**PSMD8, 26S proteasome non-ATPase regulatory subunit 8 in Felis catus**

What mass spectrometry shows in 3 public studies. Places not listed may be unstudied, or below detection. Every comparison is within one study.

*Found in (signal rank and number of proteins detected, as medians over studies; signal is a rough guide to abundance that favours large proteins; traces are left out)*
- skeletal muscle — rank 850 of 2100 (1 study)
- oocytes — rank 1300 of 3200 (1 study)
- renal medulla — rank 1100 of 2400 (1 study)
- connective tissue — rank 1100 of 1800 (1 study)
- renal cortex — rank 1800 of 2600 (1 study)